## Proteins in single cells sorted from a human CYLD cutaneous syndrome skin tumor (1 to 263 of 526)

CYLD cutaneous syndrome is an inherited condition in which loss of the deubiquitinase CYLD, a brake on NF-κB signalling, leads to multiple benign skin-appendage tumors such as cylindromas and spiradenomas. A patient tumor was dissociated enzymatically, and individual cells were sorted by flow cytometry into two gates: CD45-negative, CD200-positive tumor keratinocytes and CD45-positive, CD74-positive immune cells, mostly macrophages and dendritic cells. Each cell was digested under oil and analysed by label-free mass spectrometry. This page pools both sorted populations.

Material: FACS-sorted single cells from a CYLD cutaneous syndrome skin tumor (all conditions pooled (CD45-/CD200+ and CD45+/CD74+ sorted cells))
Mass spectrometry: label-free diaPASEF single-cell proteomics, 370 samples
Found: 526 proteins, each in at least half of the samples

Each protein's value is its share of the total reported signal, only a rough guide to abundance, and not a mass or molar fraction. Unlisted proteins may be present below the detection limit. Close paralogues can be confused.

| Rank | Gene | Accession | Protein | Share (%) | Found in |
| --- | --- | --- | --- | --- | --- |
| 1 | H2BC18 | Q5QNW6 | Histone H2B type 2-F | 11 | 367/370 |
| 2 | H2AC21 | Q8IUE6 | Histone H2A type 2-B | 7 | 364/370 |
| 3 | H2AC20 | Q16777 | Histone H2A type 2-C | 4.5 | 365/370 |
| 4 | ACTB | P60709 | Actin, cytoplasmic 1 | 3 | 370/370 |
| 5 | H1-4 | P10412 | Histone H1.4 | 2.2 | 367/370 |
| 6 | H3-7 | Q5TEC6 | Histone H3-7 | 2 | 362/370 |
| 7 | H1-1 | Q02539 | Histone H1.1 | 1.7 | 362/370 |
| 8 | H2BC11 | P06899 | Histone H2B type 1-J | 1.4 | 362/370 |
| 9 | KRT17 | Q04695 | Keratin, type I cytoskeletal 17 | 1.2 | 325/370 |
| 10 | RPS27A | P62979 | Ubiquitin-ribosomal protein eS31 fusion protein | 1.2 | 370/370 |
| 11 | VIM | P08670 | Vimentin | 1.1 | 345/370 |
| 12 | PPIA | P62937 | Peptidyl-prolyl cis-trans isomerase A | 1 | 370/370 |
| 13 | PFN1 | P07737 | Profilin-1 | 0.87 | 368/370 |
| 14 | GAPDH | P04406 | Glyceraldehyde-3-phosphate dehydrogenase | 0.86 | 370/370 |
| 15 | H1-0 | P07305 | Histone H1.0 | 0.8 | 362/370 |
| 16 | KRT8 | P05787 | Keratin, type II cytoskeletal 8 | 0.74 | 267/370 |
| 17 | KRT5 | P13647 | Keratin, type II cytoskeletal 5 | 0.71 | 280/370 |
| 18 | CFL1 | P23528 | Cofilin-1 | 0.65 | 370/370 |
| 19 | TUBB | P07437 | Tubulin beta chain | 0.64 | 368/370 |
| 20 | TUBA4A | P68366 | Tubulin alpha-4A chain | 0.64 | 361/370 |
| 21 | PTMA | P06454 | Prothymosin alpha | 0.63 | 362/370 |
| 22 | H4C1 | P62805 | Histone H4 | 0.61 | 363/370 |
| 23 | TUBA1C | Q9BQE3 | Tubulin alpha-1C chain | 0.59 | 369/370 |
| 24 | ENO1 | P06733 | Alpha-enolase | 0.58 | 370/370 |
| 25 | S100A11 | P31949 | Protein S100-A11 | 0.57 | 327/370 |
| 26 | ANXA5 | P08758 | Annexin A5 | 0.52 | 366/370 |
| 27 | PRDX1 | Q06830 | Peroxiredoxin-1 | 0.52 | 370/370 |
| 28 | HNRNPA2B1 | P22626 | Heterogeneous nuclear ribonucleoproteins A2/B1 | 0.49 | 367/370 |
| 29 | TUBB6 | Q9BUF5 | Tubulin beta-6 chain | 0.49 | 368/370 |
| 30 | CTSD | P07339 | Cathepsin D | 0.49 | 365/370 |
| 31 | MYH9 | P35579 | Myosin-9 | 0.48 | 360/370 |
| 32 | CALM1/CALM2/CALM3 | P0DP23 | Calmodulin-1 | 0.48 | 368/370 |
| 33 | ACTA2 | P62736 | Actin, aortic smooth muscle | 0.45 | 237/370 |
| 34 | LGALS1 | P09382 | Galectin-1 | 0.41 | 352/370 |
| 35 | CALML3 | P27482 | Calmodulin-like protein 3 | 0.4 | 357/370 |
| 36 | H1-5 | P16401 | Histone H1.5 | 0.39 | 285/370 |
| 37 | GSTP1 | P09211 | Glutathione S-transferase P | 0.36 | 364/370 |
| 38 | EEF1A1 | P68104 | Elongation factor 1-alpha 1 | 0.36 | 358/370 |
| 39 | TMSB4X | P62328 | Thymosin beta-4 | 0.35 | 189/370 |
| 40 | PGK1 | P00558 | Phosphoglycerate kinase 1 | 0.34 | 366/370 |
| 41 | KRT14 | P02533 | Keratin, type I cytoskeletal 14 | 0.32 | 261/370 |
| 42 | YWHAE | P62258 | 14-3-3 protein epsilon | 0.32 | 368/370 |
| 43 | HNRNPC | P07910 | Heterogeneous nuclear ribonucleoproteins C1/C2 | 0.32 | 366/370 |
| 44 | HSPA5 | P11021 | Endoplasmic reticulum chaperone BiP | 0.31 | 366/370 |
| 45 | HSP90AA1 | P07900 | Heat shock protein HSP 90-alpha | 0.31 | 368/370 |
| 46 | MACROH2A1 | O75367 | Core histone macro-H2A.1 | 0.31 | 364/370 |
| 47 | PKM | P14618 | Pyruvate kinase PKM | 0.29 | 369/370 |
| 48 | GSN | P06396 | Gelsolin | 0.29 | 338/370 |
| 49 | MSN | P26038 | Moesin | 0.29 | 351/370 |
| 50 | LDHA | P00338 | L-lactate dehydrogenase A chain | 0.27 | 368/370 |
| 51 | ATP5F1B | P06576 | ATP synthase F(1) complex subunit beta, mitochondrial | 0.27 | 370/370 |
| 52 | RAB10 | P61026 | Ras-related protein Rab-10 | 0.27 | 363/370 |
| 53 | MDH2 | P40926 | Malate dehydrogenase, mitochondrial | 0.27 | 370/370 |
| 54 | ANXA2 | P07355 | Annexin A2 | 0.26 | 359/370 |
| 55 | GNAI3 | P08754 | Guanine nucleotide-binding protein G(i) subunit alpha-3 | 0.26 | 346/370 |
| 56 | H2AZ2 | Q71UI9 | Histone H2A.V | 0.25 | 295/370 |
| 57 | HSPA1A/HSPA1B | P0DMV8 | Heat shock 70 kDa protein 1A | 0.25 | 350/370 |
| 58 | ALDH2 | P05091 | Aldehyde dehydrogenase, mitochondrial | 0.25 | 365/370 |
| 59 | HSPA1L | P34931 | Heat shock 70 kDa protein 1-like | 0.24 | 347/370 |
| 60 | ATP5F1A | P25705 | ATP synthase F(1) complex subunit alpha, mitochondrial | 0.24 | 369/370 |
| 61 | HNRNPA3 | P51991 | Heterogeneous nuclear ribonucleoprotein A3 | 0.24 | 351/370 |
| 62 | HBA1 | P69905 | Hemoglobin subunit alpha | 0.23 | 345/370 |
| 63 | HNRNPK | P61978 | Heterogeneous nuclear ribonucleoprotein K | 0.23 | 367/370 |
| 64 | CALR | P27797 | Calreticulin | 0.23 | 359/370 |
| 65 | CTSB | P07858 | Cathepsin B | 0.23 | 272/370 |
| 66 | TPI1 | P60174 | Triosephosphate isomerase | 0.23 | 360/370 |
| 67 | HSPA8 | P11142 | Heat shock cognate 71 kDa protein | 0.23 | 369/370 |
| 68 | CAP1 | Q01518 | Adenylyl cyclase-associated protein 1 | 0.22 | 339/370 |
| 69 | RAP1A | P62834 | Ras-related protein Rap-1A | 0.22 | 297/370 |
| 70 | YWHAZ | P63104 | 14-3-3 protein zeta/delta | 0.22 | 363/370 |
| 71 | ANXA1 | P04083 | Annexin A1 | 0.22 | 364/370 |
| 72 | TALDO1 | P37837 | Transaldolase | 0.21 | 366/370 |
| 73 | KRT15 | P19012 | Keratin, type I cytoskeletal 15 | 0.21 | 227/370 |
| 74 | TRAP1 | Q12931 | Heat shock protein 75 kDa, mitochondrial | 0.21 | 349/370 |
| 75 | TPM3 | P06753 | Tropomyosin alpha-3 chain | 0.21 | 338/370 |
| 76 | SLC25A5 | P05141 | ADP/ATP translocase 2 | 0.21 | 363/370 |
| 77 | PEBP1 | P30086 | Phosphatidylethanolamine-binding protein 1 | 0.2 | 333/370 |
| 78 | LCP1 | P13796 | Plastin-2 | 0.2 | 342/370 |
| 79 | PDIA3 | P30101 | Protein disulfide-isomerase A3 | 0.2 | 365/370 |
| 80 | ARF5 | P84085 | ADP-ribosylation factor 5 | 0.2 | 355/370 |
| 81 | TXN | P10599 | Thioredoxin | 0.2 | 344/370 |
| 82 | HNRNPA1 | P09651 | Heterogeneous nuclear ribonucleoprotein A1 | 0.19 | 354/370 |
| 83 | HSP90B1 | P14625 | Endoplasmin | 0.19 | 367/370 |
| 84 | CSTB | P04080 | Cystatin-B | 0.19 | 355/370 |
| 85 | HNRNPU | Q00839 | Heterogeneous nuclear ribonucleoprotein U | 0.19 | 359/370 |
| 86 | HNRNPH1 | P31943 | Heterogeneous nuclear ribonucleoprotein H | 0.19 | 334/370 |
| 87 | BANF1 | O75531 | Barrier-to-autointegration factor | 0.19 | 365/370 |
| 88 | ALDOA | P04075 | Fructose-bisphosphate aldolase A | 0.18 | 362/370 |
| 89 | AHNAK | Q09666 | Neuroblast differentiation-associated protein AHNAK | 0.18 | 330/370 |
| 90 | RPLP2 | P05387 | Large ribosomal subunit protein P2 | 0.18 | 359/370 |
| 91 | LMNA | P02545 | Prelamin-A/C | 0.18 | 324/370 |
| 92 | COTL1 | Q14019 | Coactosin-like protein | 0.18 | 214/370 |
| 93 | NCL | P19338 | Nucleolin | 0.18 | 364/370 |
| 94 | HBB | P68871 | Hemoglobin subunit beta | 0.18 | 348/370 |
| 95 | PPIB | P23284 | Peptidyl-prolyl cis-trans isomerase B | 0.17 | 336/370 |
| 96 | EEF2 | P13639 | Elongation factor 2 | 0.17 | 364/370 |
| 97 | PRDX3 | P30048 | Thioredoxin-dependent peroxide reductase, mitochondrial | 0.17 | 366/370 |
| 98 | HNRNPD | Q14103 | Heterogeneous nuclear ribonucleoprotein D0 | 0.16 | 358/370 |
| 99 | DDX39B | Q13838 | Spliceosome RNA helicase DDX39B | 0.16 | 361/370 |
| 100 | HMGB1 | P09429 | High mobility group protein B1 | 0.16 | 329/370 |
| 101 | GNB4 | Q9HAV0 | Guanine nucleotide-binding protein subunit beta-4 | 0.16 | 302/370 |
| 102 | RAN | P62826 | GTP-binding nuclear protein Ran | 0.15 | 352/370 |
| 103 | PRDX6 | P30041 | Peroxiredoxin-6 | 0.15 | 351/370 |
| 104 | RPL6 | Q02878 | Large ribosomal subunit protein eL6 | 0.15 | 358/370 |
| 105 | RPS16 | P62249 | Small ribosomal subunit protein uS9 | 0.15 | 358/370 |
| 106 | PRDX2 | P32119 | Peroxiredoxin-2 | 0.15 | 330/370 |
| 107 | CS | O75390 | Citrate synthase, mitochondrial | 0.15 | 338/370 |
| 108 | EIF4A1 | P60842 | Eukaryotic initiation factor 4A-I | 0.14 | 357/370 |
| 109 | GDI2 | P50395 | Rab GDP dissociation inhibitor beta | 0.14 | 330/370 |
| 110 | ALB | P02768 | Albumin | 0.13 | 296/370 |
| 111 | MYL6 | P60660 | Myosin light polypeptide 6 | 0.13 | 348/370 |
| 112 | XRCC6 | P12956 | X-ray repair cross-complementing protein 6 | 0.13 | 363/370 |
| 113 | ARF1 | P84077 | ADP-ribosylation factor 1 | 0.13 | 319/370 |
| 114 | VDAC1 | P21796 | Non-selective voltage-gated ion channel VDAC1 | 0.13 | 343/370 |
| 115 | PSME1 | Q06323 | Proteasome activator complex subunit 1 | 0.13 | 351/370 |
| 116 | RAB5C | P51148 | Ras-related protein Rab-5C | 0.13 | 323/370 |
| 117 | CAPZA1 | P52907 | F-actin-capping protein subunit alpha-1 | 0.13 | 301/370 |
| 118 | CLTC | Q00610 | Clathrin heavy chain 1 | 0.13 | 330/370 |
| 119 | RPS13 | P62277 | Small ribosomal subunit protein uS15 | 0.13 | 355/370 |
| 120 | SLC25A3 | Q00325 | Solute carrier family 25 member 3 | 0.13 | 356/370 |
| 121 | HLA-DRA | P01903 | HLA class II histocompatibility antigen, DR alpha chain | 0.13 | 199/370 |
| 122 | RPSA | P08865 | Small ribosomal subunit protein uS2 | 0.13 | 351/370 |
| 123 | URB1 | O60287 | Nucleolar pre-ribosomal-associated protein 1 | 0.12 | 266/370 |
| 124 | VDAC2 | P45880 | Non-selective voltage-gated ion channel VDAC2 | 0.12 | 355/370 |
| 125 | CAPG | P40121 | Macrophage-capping protein | 0.12 | 240/370 |
| 126 | RPS18 | P62269 | Small ribosomal subunit protein uS13 | 0.12 | 328/370 |
| 127 | HNRNPM | P52272 | Heterogeneous nuclear ribonucleoprotein M | 0.12 | 357/370 |
| 128 | NPM1 | P06748 | Nucleophosmin | 0.12 | 298/370 |
| 129 | LDHB | P07195 | L-lactate dehydrogenase B chain | 0.12 | 326/370 |
| 130 | RPS25 | P62851 | Small ribosomal subunit protein eS25 | 0.12 | 350/370 |
| 131 | PRDX5 | P30044 | Peroxiredoxin-5, mitochondrial | 0.12 | 336/370 |
| 132 | RPL31 | P62899 | Large ribosomal subunit protein eL31 | 0.12 | 343/370 |
| 133 | RPS10 | P46783 | Small ribosomal subunit protein eS10 | 0.12 | 357/370 |
| 134 | GPI | P06744 | Glucose-6-phosphate isomerase | 0.12 | 310/370 |
| 135 | SFPQ | P23246 | Splicing factor, proline- and glutamine-rich | 0.12 | 285/370 |
| 136 | TKT | P29401 | Transketolase | 0.11 | 335/370 |
| 137 | XRCC5 | P13010 | X-ray repair cross-complementing protein 5 | 0.11 | 345/370 |
| 138 | PHB2 | Q99623 | Prohibitin-2 | 0.11 | 351/370 |
| 139 | C1QBP | Q07021 | Complement component 1 Q subcomponent-binding protein, mitochondrial | 0.11 | 344/370 |
| 140 | ACO2 | Q99798 | Aconitate hydratase, mitochondrial | 0.11 | 302/370 |
| 141 | P4HB | P07237 | Protein disulfide-isomerase | 0.11 | 334/370 |
| 142 | TYMP | P19971 | Thymidine phosphorylase | 0.11 | 318/370 |
| 143 | PTMS | P20962 | Parathymosin | 0.11 | 302/370 |
| 144 | RPL4 | P36578 | Large ribosomal subunit protein uL4 | 0.11 | 341/370 |
| 145 | RPLP0 | P05388 | Large ribosomal subunit protein uL10 | 0.11 | 359/370 |
| 146 | PLEC | Q15149 | Plectin | 0.11 | 357/370 |
| 147 | WDR1 | O75083 | WD repeat-containing protein 1 | 0.11 | 321/370 |
| 148 | MDH1 | P40925 | Malate dehydrogenase, cytoplasmic | 0.11 | 353/370 |
| 149 | ARPC4 | P59998 | Actin-related protein 2/3 complex subunit 4 | 0.11 | 313/370 |
| 150 | SUMO2 | P61956 | Small ubiquitin-related modifier 2 | 0.11 | 322/370 |
| 151 | CANX | P27824 | Calnexin | 0.11 | 297/370 |
| 152 | HP1BP3 | Q5SSJ5 | Heterochromatin protein 1-binding protein 3 | 0.11 | 347/370 |
| 153 | ACTN4 | O43707 | Alpha-actinin-4 | 0.11 | 344/370 |
| 154 | ITIH2 | P19823 | Inter-alpha-trypsin inhibitor heavy chain H2 | 0.11 | 338/370 |
| 155 | YWHAB | P31946 | 14-3-3 protein beta/alpha | 0.11 | 262/370 |
| 156 | RPL27A | P46776 | Large ribosomal subunit protein uL15 | 0.1 | 326/370 |
| 157 | CIRBP | Q14011 | Cold-inducible RNA-binding protein | 0.1 | 345/370 |
| 158 | ADH5 | P11766 | Alcohol dehydrogenase class-3 | 0.1 | 320/370 |
| 159 | YWHAH | Q04917 | 14-3-3 protein eta | 0.1 | 200/370 |
| 160 | RPS7 | P62081 | Small ribosomal subunit protein eS7 | 0.1 | 361/370 |
| 161 | ALDH1A1 | P00352 | Aldehyde dehydrogenase 1A1 | 0.1 | 297/370 |
| 162 | HSP90AB1 | P08238 | Heat shock protein HSP 90-beta | 0.1 | 323/370 |
| 163 | RPL7 | P18124 | Large ribosomal subunit protein uL30 | 0.1 | 316/370 |
| 164 | HSPD1 | P10809 | 60 kDa heat shock protein, mitochondrial | 0.1 | 363/370 |
| 165 | TAF15 | Q92804 | TATA-binding protein-associated factor 2N | 0.1 | 312/370 |
| 166 | MGST3 | O14880 | Glutathione S-transferase 3, mitochondrial | 0.1 | 340/370 |
| 167 | APEX1 | P27695 | DNA repair nuclease/redox regulator APEX1 | 0.1 | 315/370 |
| 168 | PCBP1 | Q15365 | Poly(rC)-binding protein 1 | 0.099 | 344/370 |
| 169 | ALDH9A1 | P49189 | 4-trimethylaminobutyraldehyde dehydrogenase | 0.098 | 344/370 |
| 170 | ARHGDIB | P52566 | Rho GDP-dissociation inhibitor 2 | 0.098 | 203/370 |
| 171 | GSTO1 | P78417 | Glutathione S-transferase omega-1 | 0.098 | 329/370 |
| 172 | SRSF3 | P84103 | Serine/arginine-rich splicing factor 3 | 0.097 | 300/370 |
| 173 | CNDP2 | Q96KP4 | Cytosolic non-specific dipeptidase | 0.097 | 290/370 |
| 174 | LAP3 | P28838 | Cytosol aminopeptidase | 0.097 | 291/370 |
| 175 | SYNCRIP | O60506 | Heterogeneous nuclear ribonucleoprotein Q | 0.096 | 294/370 |
| 176 | RPS3 | P23396 | Small ribosomal subunit protein uS3 | 0.096 | 330/370 |
| 177 | TUFM | P49411 | Elongation factor Tu, mitochondrial | 0.096 | 347/370 |
| 178 | DDX17 | Q92841 | Probable ATP-dependent RNA helicase DDX17 | 0.095 | 337/370 |
| 179 | RPS23 | P62266 | Small ribosomal subunit protein uS12 | 0.095 | 340/370 |
| 180 | RPL13A | P40429 | Large ribosomal subunit protein uL13 | 0.094 | 351/370 |
| 181 | PARK7 | Q99497 | Parkinson disease protein 7 | 0.092 | 329/370 |
| 182 | IQGAP1 | P46940 | Ras GTPase-activating-like protein IQGAP1 | 0.091 | 308/370 |
| 183 | SLC25A6 | P12236 | ADP/ATP translocase 3 | 0.091 | 344/370 |
| 184 | CSTA | P01040 | Cystatin-A | 0.09 | 313/370 |
| 185 | FLNA | P21333 | Filamin-A | 0.09 | 314/370 |
| 186 | SLC25A11 | Q02978 | Mitochondrial 2-oxoglutarate/malate carrier protein | 0.089 | 336/370 |
| 187 | RPL22 | P35268 | Large ribosomal subunit protein eL22 | 0.088 | 331/370 |
| 188 | PHB1 | P35232 | Prohibitin 1 | 0.088 | 344/370 |
| 189 | ARHGDIA | P52565 | Rho GDP-dissociation inhibitor 1 | 0.088 | 255/370 |
| 190 | GNAI2 | P04899 | Guanine nucleotide-binding protein G(i) subunit alpha-2 | 0.088 | 233/370 |
| 191 | RPS9 | P46781 | Small ribosomal subunit protein uS4 | 0.088 | 321/370 |
| 192 | CDC42 | P60953 | Cell division control protein 42 homolog | 0.087 | 267/370 |
| 193 | SAMHD1 | Q9Y3Z3 | Deoxynucleoside triphosphate triphosphohydrolase SAMHD1 | 0.086 | 201/370 |
| 194 | TUBB4A | P04350 | Tubulin beta-4A chain | 0.086 | 308/370 |
| 195 | DPYSL2 | Q16555 | Dihydropyrimidinase-related protein 2 | 0.086 | 300/370 |
| 196 | TAGLN2 | P37802 | Transgelin-2 | 0.085 | 286/370 |
| 197 | ANXA6 | P08133 | Annexin A6 | 0.085 | 322/370 |
| 198 | H1-10 | Q92522 | Histone H1.10 | 0.085 | 332/370 |
| 199 | RPL9 | P32969 | Large ribosomal subunit protein uL6 | 0.085 | 298/370 |
| 200 | HADHB | P55084 | Trifunctional enzyme subunit beta, mitochondrial | 0.085 | 342/370 |
| 201 | RPL23A | P62750 | Large ribosomal subunit protein uL23 | 0.085 | 315/370 |
| 202 | PDIA6 | Q15084 | Protein disulfide-isomerase A6 | 0.085 | 338/370 |
| 203 | GANAB | Q14697 | Neutral alpha-glucosidase AB | 0.084 | 337/370 |
| 204 | GAA | P10253 | Lysosomal alpha-glucosidase | 0.083 | 302/370 |
| 205 | ARPC2 | O15144 | Actin-related protein 2/3 complex subunit 2 | 0.083 | 279/370 |
| 206 | SH3BGRL | O75368 | Adapter SH3BGRL | 0.083 | 297/370 |
| 207 | CLIC1 | O00299 | Chloride intracellular channel protein 1 | 0.082 | 273/370 |
| 208 | HNRNPF | P52597 | Heterogeneous nuclear ribonucleoprotein F | 0.081 | 261/370 |
| 209 | SERPINB1 | P30740 | Leukocyte elastase inhibitor | 0.08 | 244/370 |
| 210 | RPL38 | P63173 | Large ribosomal subunit protein eL38 | 0.08 | 302/370 |
| 211 | IDH2 | P48735 | Isocitrate dehydrogenase [NADP], mitochondrial | 0.079 | 267/370 |
| 212 | RPL14 | P50914 | Large ribosomal subunit protein eL14 | 0.079 | 315/370 |
| 213 | CALML5 | Q9NZT1 | Calmodulin-like protein 5 | 0.078 | 278/370 |
| 214 | PTBP1 | P26599 | Polypyrimidine tract-binding protein 1 | 0.078 | 318/370 |
| 215 | LMNB1 | P20700 | Lamin-B1 | 0.078 | 311/370 |
| 216 | MYL12B | O14950 | Myosin regulatory light chain 12B | 0.077 | 286/370 |
| 217 | DBI | P07108 | Acyl-CoA-binding protein | 0.077 | 250/370 |
| 218 | COX7A2 | P14406 | Cytochrome c oxidase subunit 7A2, mitochondrial | 0.076 | 310/370 |
| 219 | HNRNPR | O43390 | Heterogeneous nuclear ribonucleoprotein R | 0.076 | 303/370 |
| 220 | RPS24 | P62847 | Small ribosomal subunit protein eS24 | 0.075 | 331/370 |
| 221 | RPS4X | P62701 | Small ribosomal subunit protein eS4, X isoform | 0.075 | 297/370 |
| 222 | RPL12 | P30050 | Large ribosomal subunit protein uL11 | 0.075 | 341/370 |
| 223 | COX5B | P10606 | Cytochrome c oxidase subunit 5B, mitochondrial | 0.075 | 257/370 |
| 224 | CBR1 | P16152 | Carbonyl reductase [NADPH] 1 | 0.074 | 322/370 |
| 225 | VDAC3 | Q9Y277 | Non-selective voltage-gated ion channel VDAC3 | 0.074 | 320/370 |
| 226 | EEF1G | P26641 | Elongation factor 1-gamma | 0.074 | 328/370 |
| 227 | KCTD12 | Q96CX2 | BTB/POZ domain-containing protein KCTD12 | 0.074 | 191/370 |
| 228 | AKR1A1 | P14550 | Aldo-keto reductase family 1 member A1 | 0.074 | 239/370 |
| 229 | ATP5F1C | P36542 | ATP synthase F(1) complex subunit gamma, mitochondrial | 0.073 | 313/370 |
| 230 | PYGB | P11216 | Glycogen phosphorylase, brain form | 0.072 | 302/370 |
| 231 | LASP1 | Q14847 | LIM and SH3 domain protein 1 | 0.071 | 289/370 |
| 232 | RACK1 | P63244 | Small ribosomal subunit protein RACK1 | 0.07 | 301/370 |
| 233 | CD74 | P04233 | HLA class II histocompatibility antigen gamma chain | 0.07 | 210/370 |
| 234 | RPL11 | P62913 | Large ribosomal subunit protein uL5 | 0.07 | 329/370 |
| 235 | VCP | P55072 | Transitional endoplasmic reticulum ATPase | 0.07 | 300/370 |
| 236 | CD9 | P21926 | CD9 antigen | 0.07 | 259/370 |
| 237 | PAFAH1B2 | P68402 | Platelet-activating factor acetylhydrolase IB subunit alpha2 | 0.069 | 315/370 |
| 238 | RPL13 | P26373 | Large ribosomal subunit protein eL13 | 0.069 | 309/370 |
| 239 | AKR1B1 | P15121 | Aldo-keto reductase family 1 member B1 | 0.069 | 235/370 |
| 240 | RPS8 | P62241 | Small ribosomal subunit protein eS8 | 0.068 | 299/370 |
| 241 | H3C1/H3-3A/H3C15 | P68431 | Histone H3.1 | 0.067 | 204/370 |
| 242 | MARCKS | P29966 | Myristoylated alanine-rich C-kinase substrate | 0.067 | 219/370 |
| 243 | RAB7A | P51149 | Ras-related protein Rab-7a | 0.067 | 290/370 |
| 244 | RPL18 | Q07020 | Large ribosomal subunit protein eL18 | 0.065 | 315/370 |
| 245 | ACTR3 | P61158 | Actin-related protein 3 | 0.065 | 239/370 |
| 246 | SCPEP1 | Q9HB40 | Retinoid-inducible serine carboxypeptidase | 0.065 | 261/370 |
| 247 | FABP5 | Q01469 | Fatty acid-binding protein 5 | 0.065 | 287/370 |
| 248 | RPS2 | P15880 | Small ribosomal subunit protein uS5 | 0.064 | 310/370 |
| 249 | SRP14 | P37108 | Signal recognition particle 14 kDa protein | 0.064 | 280/370 |
| 250 | TLN1 | Q9Y490 | Talin-1 | 0.063 | 296/370 |
| 251 | CAPZB | P47756 | F-actin-capping protein subunit beta | 0.063 | 238/370 |
| 252 | DSP | P15924 | Desmoplakin | 0.063 | 261/370 |
| 253 | PCBP2 | Q15366 | Poly(rC)-binding protein 2 | 0.062 | 327/370 |
| 254 | UBA1 | P22314 | Ubiquitin-like modifier-activating enzyme 1 | 0.062 | 305/370 |
| 255 | HDGF | P51858 | Hepatoma-derived growth factor | 0.062 | 281/370 |
| 256 | ACAT1 | P24752 | Acetyl-CoA acetyltransferase, mitochondrial | 0.062 | 316/370 |
| 257 | SNRPD3 | P62318 | Small nuclear ribonucleoprotein Sm D3 | 0.061 | 318/370 |
| 258 | HSPA9 | P38646 | Stress-70 protein, mitochondrial | 0.061 | 322/370 |
| 259 | RPL15 | P61313 | Large ribosomal subunit protein eL15 | 0.061 | 345/370 |
| 260 | RBMX | P38159 | RNA-binding motif protein, X chromosome | 0.06 | 287/370 |
| 261 | RPS6 | P62753 | Small ribosomal subunit protein eS6 | 0.06 | 276/370 |
| 262 | ARPC3 | O15145 | Actin-related protein 2/3 complex subunit 3 | 0.059 | 249/370 |
| 263 | FSCN1 | Q16658 | Fascin | 0.059 | 252/370 |

Core histones and linker histone H1 variants lead the list, followed by actin, tubulins and glycolytic enzymes, as expected for the small set of abundant proteins that single-cell measurements capture. Keratins 17, 5, 14 and 8, typical of basal-type and adnexal tumor keratinocytes, appear alongside vimentin from the immune and stromal cells, so the ranking blends two quite different cell types. Values are each protein's share of total measured intensity, not absolute amounts. The replicates are individual cells from a single patient's tumor, not separate individuals.